**Bacillus subtilis parC – DNA topoisomerase 4 subunit A**

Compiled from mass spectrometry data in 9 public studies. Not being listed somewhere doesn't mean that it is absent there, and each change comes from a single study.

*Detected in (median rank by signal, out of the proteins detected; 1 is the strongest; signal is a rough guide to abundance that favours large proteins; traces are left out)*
pellicle biofilm	no. 580 of 2500 (1 study)
spores	no. 530 of 1500 (2 studies, 310 to 750)
cultured cells	no. 630 of 1700 (6 studies, 450 to 920)

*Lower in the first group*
20 h vs 8 h of biofilm growth — pellicle biofilm of Bacillus subtilis NCIB 3610 — 2.2x (n=3)
32 h vs 8 h of biofilm growth — pellicle biofilm of Bacillus subtilis NCIB 3610 — 3x (n=3)